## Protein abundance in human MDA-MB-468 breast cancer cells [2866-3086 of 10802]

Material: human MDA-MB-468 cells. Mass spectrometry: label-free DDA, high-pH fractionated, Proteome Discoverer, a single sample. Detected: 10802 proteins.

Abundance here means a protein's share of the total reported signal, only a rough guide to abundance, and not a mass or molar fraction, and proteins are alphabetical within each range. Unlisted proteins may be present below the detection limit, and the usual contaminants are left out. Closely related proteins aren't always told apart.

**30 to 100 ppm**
- AASDHPPT, L-aminoadipate-semialdehyde dehydrogenase-phosphopantetheinyl transferase
- ACSF3, Malonate--CoA ligase ACSF3, mitochondrial
- ACTR10, Actin-related protein 10
- AGO2, Protein argonaute-2
- AHR, Aryl hydrocarbon receptor
- AKAP1, A-kinase anchor protein 1, mitochondrial
- AKR1C1, Aldo-keto reductase family 1 member C1
- ALKBH5, RNA demethylase ALKBH5
- ANAPC7, Anaphase-promoting complex subunit 7
- ARAP1, Arf-GAP with Rho-GAP domain, ANK repeat and PH domain-containing protein 1
- ARMC8, Armadillo repeat-containing protein 8
- ARMT1, Damage-control phosphatase ARMT1
- ASAP2, Arf-GAP with SH3 domain, ANK repeat and PH domain-containing protein 2
- ASAP3, Arf-GAP with SH3 domain, ANK repeat and PH domain-containing protein 3
- ASXL1, Polycomb group protein ASXL1
- ATG5, Autophagy protein 5
- ATOX1, Copper transport protein ATOX1
- AUH, Methylglutaconyl-CoA hydratase, mitochondrial
- AVL9, Late secretory pathway protein AVL9 homolog
- B3GNT2, N-acetyllactosaminide beta-1,3-N-acetylglucosaminyltransferase 2
- BCAM, Basal cell adhesion molecule
- BDH2, Dehydrogenase/reductase SDR family member 6
- BLMH, Bleomycin hydrolase
- BOD1L1, Biorientation of chromosomes in cell division protein 1-like 1
- BOP1, Ribosome biogenesis protein BOP1
- BRD2, Bromodomain-containing protein 2
- BTN2A1, Butyrophilin subfamily 2 member A1
- CABIN1, Calcineurin-binding protein cabin-1
- CADM4, Cell adhesion molecule 4
- CASP3, Caspase-3
- CASP6, Caspase-6
- CBFB, Core-binding factor subunit beta
- CCDC137, Coiled-coil domain-containing protein 137
- CDC16, Cell division cycle protein 16 homolog
- CDC20, Cell division cycle protein 20 homolog
- CDC42BPA, Serine/threonine-protein kinase MRCK alpha
- CDC42EP4, Cdc42 effector protein 4
- CDK5RAP1, Mitochondrial tRNA methylthiotransferase CDK5RAP1
- CEP290, Centrosomal protein of 290 kDa
- CHD1L, Chromodomain-helicase-DNA-binding protein 1-like
- CHEK1, Serine/threonine-protein kinase Chk1
- CHMP1B, Charged multivesicular body protein 1b
- CLNS1A, Methylosome subunit pICln
- CLTB, Clathrin light chain B
- CNNM3, Metal transporter CNNM3
- CNOT10, CCR4-NOT transcription complex subunit 10
- COG2, Conserved oligomeric Golgi complex subunit 2
- COPS8, COP9 signalosome complex subunit 8
- COQ5, 2-methoxy-6-polyprenyl-1,4-benzoquinol methylase, mitochondrial
- COQ6, Ubiquinone biosynthesis monooxygenase COQ6, mitochondrial
- COQ8B, Atypical kinase COQ8B, mitochondrial
- COQ9, Ubiquinone biosynthesis protein COQ9, mitochondrial
- CTSA, Lysosomal protective protein
- DDX52, Probable ATP-dependent RNA helicase DDX52
- DHFR, Dihydrofolate reductase
- DHX38, Pre-mRNA-splicing factor ATP-dependent RNA helicase PRP16
- DHX57, Putative ATP-dependent RNA helicase DHX57
- DNAJC10, DnaJ homolog subfamily C member 10
- DNAJC21, DnaJ homolog subfamily C member 21
- DOP1B, Protein DOP1B
- DPP9, Dipeptidyl peptidase 9
- DYNLT1, Dynein light chain Tctex-type 1
- EARS2, Nondiscriminating glutamyl-tRNA synthetase EARS2, mitochondrial
- EFL1, Elongation factor-like GTPase 1
- EIF2B2, Translation initiation factor eIF2B subunit beta
- ERBIN, Erbin
- ERI1, 3'-5' exoribonuclease 1
- EXOSC6, Exosome complex component MTR3
- EXOSC7, Exosome complex component RRP42
- EXOSC8, Exosome complex component RRP43
- FAM32A, Protein FAM32A
- FOXRED1, FAD-dependent oxidoreductase domain-containing protein 1
- FSCN1, Fascin
- GGPS1, Geranylgeranyl pyrophosphate synthase
- GNA13, Guanine nucleotide-binding protein subunit alpha-13
- GNB4, Guanine nucleotide-binding protein subunit beta-4
- GNPAT, Dihydroxyacetone phosphate acyltransferase
- GPHN, Gephyrin
- GRN, Progranulin
- GTF2E2, Transcription initiation factor IIE subunit beta
- HDHD3, Haloacid dehalogenase-like hydrolase domain-containing protein 3
- HIKESHI, Protein Hikeshi
- HMMR, Hyaluronan mediated motility receptor
- HOOK2, Protein Hook homolog 2
- ICA1, Islet cell autoantigen 1
- IPO11, Importin-11
- ITSN1, Intersectin-1
- JAK1, Tyrosine-protein kinase JAK1
- KIDINS220, Kinase D-interacting substrate of 220 kDa
- KIF14, Kinesin-like protein KIF14
- KIF1C, Kinesin-like protein KIF1C
- KNOP1, Lysine-rich nucleolar protein 1
- KNTC1, Kinetochore-associated protein 1
- KPNA3, Importin subunit alpha-4
- L2HGDH, L-2-hydroxyglutarate dehydrogenase, mitochondrial
- LAMTOR3, Ragulator complex protein LAMTOR3
- LAS1L, Ribosomal biogenesis protein LAS1L
- LPCAT1, Lysophosphatidylcholine acyltransferase 1
- LRRC8D, Volume-regulated anion channel subunit LRRC8D
- LRSAM1, E3 ubiquitin-protein ligase LRSAM1
- LSM6, U6 snRNA-associated Sm-like protein LSm6
- LZTFL1, Leucine zipper transcription factor-like protein 1
- MAEA, E3 ubiquitin-protein transferase MAEA
- MAP7D3, MAP7 domain-containing protein 3
- MCAT, Malonyl-CoA-acyl carrier protein transacylase, mitochondrial
- MEPCE, 7SK snRNA methylphosphate capping enzyme
- MICAL3, [F-actin]-monooxygenase MICAL3
- MINK1, Misshapen-like kinase 1
- MOB4, MOB-like protein phocein
- MON2, Protein MON2 homolog
- MRPL14, Large ribosomal subunit protein uL14m
- MRPL53, Large ribosomal subunit protein mL53
- MRPS2, Small ribosomal subunit protein uS2m
- MRPS26, Small ribosomal subunit protein mS26
- MRPS27, Small ribosomal subunit protein mS27
- MRPS35, Small ribosomal subunit protein mS35
- NADK2, NAD kinase 2, mitochondrial
- NCDN, Neurochondrin
- NCK1, SH2/SH3 adapter protein NCK1
- NCKAP5L, Nck-associated protein 5-like
- NCSTN, Nicastrin
- NDC1, Nucleoporin NDC1
- NDUFB4, NADH dehydrogenase [ubiquinone] 1 beta subcomplex subunit 4
- NELFB, Negative elongation factor B
- NELFCD, Negative elongation factor C/D
- NFKBIB, NF-kappa-B inhibitor beta
- NHP2, H/ACA ribonucleoprotein complex subunit 2
- NOC4L, Nucleolar complex protein 4 homolog
- NOL8, Nucleolar protein 8
- NPTN, Neuroplastin
- NSMCE3, Non-structural maintenance of chromosomes element 3 homolog
- NTMT1, N-terminal Xaa-Pro-Lys N-methyltransferase 1
- NUDT19, Acyl-coenzyme A diphosphatase NUDT19
- OTUD7B, OTU domain-containing protein 7B
- PAFAH1B2, Platelet-activating factor acetylhydrolase IB subunit alpha2
- PARP4, Protein mono-ADP-ribosyltransferase PARP4
- PCBD1, Pterin-4-alpha-carbinolamine dehydratase
- PDCL3, Phosducin-like protein 3
- PDP1, [Pyruvate dehydrogenase [acetyl-transferring]]-phosphatase 1, mitochondrial
- PFDN1, Prefoldin subunit 1
- PFDN6, Prefoldin subunit 6
- PGM3, Phosphoacetylglucosamine mutase
- PHAX, Phosphorylated adapter RNA export protein
- PIK3C2A, Phosphatidylinositol 4-phosphate 3-kinase C2 domain-containing subunit alpha
- PIK3C3, Phosphatidylinositol 3-kinase catalytic subunit type 3
- PLD3, 5'-3' exonuclease PLD3
- PNKP, Bifunctional polynucleotide phosphatase/kinase
- POLD3, DNA polymerase delta subunit 3
- POLR2H, DNA-directed RNA polymerases I, II, and III subunit RPABC3
- PPIG, Peptidyl-prolyl cis-trans isomerase G
- PPIL2, RING-type E3 ubiquitin-protein ligase PPIL2
- PPIL4, Peptidyl-prolyl cis-trans isomerase-like 4
- PPP1R10, Serine/threonine-protein phosphatase 1 regulatory subunit 10
- PPP1R8, Nuclear inhibitor of protein phosphatase 1
- PPP6R1, Serine/threonine-protein phosphatase 6 regulatory subunit 1
- PRCC, Proline-rich protein PRCC
- PRKD2, Serine/threonine-protein kinase D2
- PROM1, Prominin-1
- PRPSAP2, Phosphoribosyl pyrophosphate synthase-associated protein 2
- PTGES, Prostaglandin E synthase
- PTPN6, Tyrosine-protein phosphatase non-receptor type 6
- PTRHD1, Putative peptidyl-tRNA hydrolase PTRHD1
- PURA, Transcriptional activator protein Pur-alpha
- PUS1, Pseudouridylate synthase 1 homolog
- PVR, Poliovirus receptor
- RAB21, Ras-related protein Rab-21
- RAB23, Ras-related protein Rab-23
- RAB35, Ras-related protein Rab-35
- RAC2, Ras-related C3 botulinum toxin substrate 2
- RBBP5, Retinoblastoma-binding protein 5
- RBX1, E3 ubiquitin-protein ligase RBX1
- RMDN3, Regulator of microtubule dynamics protein 3
- RPS6KA4, Ribosomal protein S6 kinase alpha-4
- RPTOR, Regulatory-associated protein of mTOR
- RTN4IP1, NAD(P)H oxidoreductase RTN4IP1, mitochondrial
- SASS6, Spindle assembly abnormal protein 6 homolog
- SCAF11, Protein SCAF11
- SCARB2, Lysosome membrane protein 2
- SCO1, Protein SCO1 homolog, mitochondrial
- SDAD1, Protein SDA1 homolog
- SELENOO, Protein adenylyltransferase SelO, mitochondrial
- SIRT5, NAD-dependent protein deacylase sirtuin-5, mitochondrial
- SLC29A1, Equilibrative nucleoside transporter 1
- SLC30A7, Zinc transporter 7
- SLC44A1, Choline transporter-like protein 1
- SLFN11, Schlafen family member 11
- SNX12, Sorting nexin-12
- SUPT4H1, Transcription elongation factor SPT4
- TACO1, Translational activator of cytochrome c oxidase 1
- TAX1BP1, Tax1-binding protein 1
- TCF12, Transcription factor 12
- TEX264, Testis-expressed protein 264
- TFB2M, Dimethyladenosine transferase 2, mitochondrial
- THOC7, THO complex subunit 7
- TLE3, Transducin-like enhancer protein 3
- TM9SF1, Transmembrane 9 superfamily member 1
- TMEM126A, Transmembrane protein 126A
- TMTC3, Protein O-mannosyl-transferase TMTC3
- TOM1, Target of Myb1 membrane trafficking protein
- TOPBP1, DNA topoisomerase 2-binding protein 1
- TP53RK, EKC/KEOPS complex subunit TP53RK
- TPBG, Trophoblast glycoprotein
- TRA2A, Transformer-2 protein homolog alpha
- TRAF6, TNF receptor-associated factor 6
- TRMT61A, tRNA (adenine(58)-N(1))-methyltransferase catalytic subunit TRMT61A
- TRNT1, CCA tRNA nucleotidyltransferase 1, mitochondrial
- TXLNG, Gamma-taxilin
- UBASH3B, Ubiquitin-associated and SH3 domain-containing protein B
- UNC13D, Protein unc-13 homolog D
- UNK, RING finger protein unkempt homolog
- URI1, Unconventional prefoldin RPB5 interactor 1
- VPS45, Vacuolar protein sorting-associated protein 45
- VPS51, Vacuolar protein sorting-associated protein 51 homolog
- WDR11, WD repeat-containing protein 11
- WDR62, WD repeat-containing protein 62
- WIZ, Protein Wiz
- ZFYVE16, Zinc finger FYVE domain-containing protein 16
- ZMYM2, Zinc finger MYM-type protein 2
- ZMYND8, MYND-type zinc finger-containing chromatin reader ZMYND8
- ZNF687, Zinc finger protein 687
- ZNFX1, NFX1-type zinc finger-containing protein 1